Proteins co-purifying with FLAG-tagged ERK2 (MAPK1) from human HKE3 colon cancer cells

HKE3 is derived from the HCT116 colorectal cancer line and expresses only low, non-transforming levels of mutant KRAS G13D. FLAG-tagged MAPK1 (ERK2) was expressed in SILAC-labelled HKE3 cells and pulled down with anti-FLAG beads. The result was compared with an empty-vector pull-down. ERK2 is the terminal kinase of the RAS–RAF–MEK pathway downstream of EGFR.

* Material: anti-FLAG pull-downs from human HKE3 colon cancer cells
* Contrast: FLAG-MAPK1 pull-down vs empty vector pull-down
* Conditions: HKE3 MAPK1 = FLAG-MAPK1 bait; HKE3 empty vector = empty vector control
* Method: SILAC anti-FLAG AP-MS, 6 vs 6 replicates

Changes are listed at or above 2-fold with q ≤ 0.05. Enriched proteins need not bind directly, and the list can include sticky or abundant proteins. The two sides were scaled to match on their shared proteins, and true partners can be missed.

Of 703 proteins compared, 90 were enriched.

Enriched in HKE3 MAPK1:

| Symbol | Protein name | Fold change | Replicates agreeing |
| --- | --- | --- | --- |
| MAPK7 | Mitogen-activated protein kinase 7 | 150x | 6/6 |
| MAPK1 | Mitogen-activated protein kinase 1 | 14x | 6/6 |
| MAPK3 | Mitogen-activated protein kinase 3 | 13x | 6/6 |
| AGAP3 | Arf-GAP with GTPase, ANK repeat and PH domain-containing protein 3 | 9.9x | 5/5 |
| CHAF1A | Chromatin assembly factor 1 subunit A | 9.6x | 3/3 |
| MKNK1 | MAP kinase-interacting serine/threonine-protein kinase 1 | 8.9x | 2/2 |
| MZT2B | Mitotic-spindle organizing protein 2B | 8.5x | 6/6 |
| RPS6KA3 | Ribosomal protein S6 kinase alpha-3 | 8.5x | 6/6 |
| DHPS | Deoxyhypusine synthase | 7.7x | 6/6 |
| TOP2A | DNA topoisomerase 2-alpha | 6.6x | 4/4 |
| TUBGCP2 | Gamma-tubulin complex component 2 | 5.5x | 6/6 |
| RSU1 | Ras suppressor protein 1 | 5.1x | 4/4 |
| CCP110 | Centriolar coiled-coil protein of 110 kDa | 5.1x | 4/4 |
| DDX6 | Probable ATP-dependent RNA helicase DDX6 | 5x | 5/6 |
| RPL27A | Large ribosomal subunit protein uL15 | 4.7x | 6/6 |
| MRTFB | Myocardin-related transcription factor B | 4.7x | 6/6 |
| MZT2A | Mitotic-spindle organizing protein 2A | 4.7x | 3/3 |
| RPL39/RPL39P5 | Large ribosomal subunit protein eL39 | 4.6x | 6/6 |
| MKNK2 | MAP kinase-interacting serine/threonine-protein kinase 2 | 4.6x | 4/4 |
| DUSP9 | Dual specificity protein phosphatase 9 | 4.2x | 6/6 |
| TUBG1/TUBG2 | Tubulin gamma-1 chain | 4.1x | 6/6 |
| TRMT10C | tRNA methyltransferase 10 homolog C | 3.9x | 4/4 |
| BOP1 | Ribosome biogenesis protein BOP1 | 3.8x | 4/4 |
| TRAM1 | Translocating chain-associated membrane protein 1 | 3.7x | 2/2 |
| IPP | Actin-binding protein IPP | 3.7x | 6/6 |
| TFB1M | Dimethyladenosine transferase 1, mitochondrial | 3.6x | 5/5 |
| RPL8 | Large ribosomal subunit protein uL2 | 3.5x | 6/6 |
| JUP | Junction plakoglobin | 3.5x | 5/6 |
| RPL6 | Large ribosomal subunit protein eL6 | 3.4x | 6/6 |
| RPL27 | Large ribosomal subunit protein eL27 | 3.4x | 6/6 |
| H1-10 | Histone H1.10 | 3.4x | 5/5 |
| RPL15 | Large ribosomal subunit protein eL15 | 3.3x | 6/6 |
| SRP72 | Signal recognition particle subunit SRP72 | 3.3x | 2/2 |
| MZT1 | Mitotic-spindle organizing protein 1 | 3.2x | 6/6 |
| RPL4 | Large ribosomal subunit protein uL4 | 3.2x | 6/6 |
| RPL12 | Large ribosomal subunit protein uL11 | 3.2x | 6/6 |
| RPL7 | Large ribosomal subunit protein uL30 | 3.1x | 6/6 |
| RPL26 | Large ribosomal subunit protein uL24 | 3.1x | 6/6 |
| RPL35 | Large ribosomal subunit protein uL29 | 3.1x | 6/6 |
| TUBGCP3 | Gamma-tubulin complex component 3 | 3x | 6/6 |
| RPL31 | Large ribosomal subunit protein eL31 | 3x | 6/6 |
| C8orf33 | UPF0488 protein C8orf33 | 3x | 4/4 |
| RPL30 | Large ribosomal subunit protein eL30 | 3x | 6/6 |
| RPS6KA1 | Ribosomal protein S6 kinase alpha-1 | 3x | 6/6 |
| RPL34 | Large ribosomal subunit protein eL34 | 2.9x | 6/6 |
| PRPF31 | U4/U6 small nuclear ribonucleoprotein Prp31 | 2.9x | 5/6 |
| RPL10/RPL10L | Large ribosomal subunit protein uL16 | 2.9x | 6/6 |
| RPL13A | Large ribosomal subunit protein uL13 | 2.9x | 6/6 |
| RPLP1 | Large ribosomal subunit protein P1 | 2.9x | 6/6 |
| RPL21 | Large ribosomal subunit protein eL21 | 2.8x | 6/6 |
| RPL3 | Large ribosomal subunit protein uL3 | 2.8x | 6/6 |
| RPL18A | Large ribosomal subunit protein eL20 | 2.8x | 6/6 |
| RPL18 | Large ribosomal subunit protein eL18 | 2.8x | 6/6 |
| GNL2 | Nucleolar GTP-binding protein 2 | 2.7x | 5/5 |
| TRIM25 | E3 ubiquitin/ISG15 ligase TRIM25 | 2.7x | 6/6 |
| RPL24 | Large ribosomal subunit protein eL24 | 2.6x | 6/6 |
| RPL37A | Large ribosomal subunit protein eL43 | 2.6x | 6/6 |
| RPL32 | Large ribosomal subunit protein eL32 | 2.6x | 6/6 |
| RPLP0/RPLP0P6 | Large ribosomal subunit protein uL10 | 2.5x | 6/6 |
| RPL5 | Large ribosomal subunit protein uL18 | 2.5x | 6/6 |
| UBA52/UBC/UBB | Ubiquitin-ribosomal protein eL40 fusion protein | 2.5x | 6/6 |
| RPL9 | Large ribosomal subunit protein uL6 | 2.5x | 6/6 |
| RPS15 | Small ribosomal subunit protein uS19 | 2.5x | 6/6 |
| MRTFA | Myocardin-related transcription factor A | 2.5x | 6/6 |
| FTSJ3 | pre-rRNA 2'-O-ribose RNA methyltransferase FTSJ3 | 2.5x | 6/6 |
| RPL37 | Large ribosomal subunit protein eL37 | 2.5x | 6/6 |
| TMEM201 | Transmembrane protein 201 | 2.5x | 3/3 |
| RPL14 | Large ribosomal subunit protein eL14 | 2.4x | 6/6 |
| ASPH | Aspartyl/asparaginyl beta-hydroxylase | 2.4x | 5/5 |
| MARS1 | Methionine--tRNA ligase, cytoplasmic | 2.4x | 5/5 |
| RPL35A | Large ribosomal subunit protein eL33 | 2.4x | 6/6 |
| RPUSD4 | Pseudouridylate synthase RPUSD4, mitochondrial | 2.4x | 4/4 |
| MARK2 | Serine/threonine-protein kinase MARK2 | 2.4x | 6/6 |
| RPL23 | Large ribosomal subunit protein uL14 | 2.4x | 6/6 |
| RPL23A | Large ribosomal subunit protein uL23 | 2.3x | 6/6 |
| RNGTT | mRNA-capping enzyme | 2.3x | 6/6 |
| TMA16 | Translation machinery-associated protein 16 | 2.3x | 5/6 |
| RPL17 | Large ribosomal subunit protein uL22 | 2.3x | 6/6 |
| RPL26L1 | Ribosomal protein uL24-like | 2.2x | 6/6 |
| RPL10A | Large ribosomal subunit protein uL1 | 2.2x | 5/6 |
| ETV3 | ETS translocation variant 3 | 2.2x | 6/6 |
| HMMR | Hyaluronan mediated motility receptor | 2.1x | 6/6 |
| RPL7A | Large ribosomal subunit protein eL8 | 2.1x | 6/6 |
| MMTAG2 | Multiple myeloma tumor-associated protein 2 | 2.1x | 4/4 |
| RPL29 | Large ribosomal subunit protein eL29 | 2.1x | 6/6 |
| MAP4 | Microtubule-associated protein 4 | 2.1x | 6/6 |
| COP1 | E3 ubiquitin-protein ligase COP1 | 2.1x | 6/6 |
| SERBP1 | SERPINE1 mRNA-binding protein 1 | 2.1x | 5/6 |
| SGPL1 | Sphingosine-1-phosphate lyase 1 | 2x | 5/6 |
| SFPQ | Splicing factor, proline- and glutamine-rich | 2x | 6/6 |

Known ERK substrates and regulators that bind its docking groove are enriched, including RSK2 (RPS6KA3), MNK1 and MNK2 (MKNK1, MKNK2) and the ERK phosphatase DUSP9. ERK1 (MAPK3) also co-purifies. Components of the gamma-tubulin ring complex (TUBG1, TUBGCP2, MZT2A, MZT2B) and several large ribosomal subunit proteins are also enriched; the ribosomal proteins may be nonspecific. The replicates include repeat MS runs of the same pull-downs, so there are fewer independent samples than replicate values.